APZ42_031041 – Peroxiredoxin 1 in Daphnia magna

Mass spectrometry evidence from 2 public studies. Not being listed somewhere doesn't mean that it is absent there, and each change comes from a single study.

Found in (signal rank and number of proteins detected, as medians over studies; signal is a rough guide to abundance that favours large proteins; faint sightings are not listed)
- gut — #450 of 5000 (1 study)
- whole body — #700 of 4400 (1 study)
- whole organism — #580 of 2300 (1 study)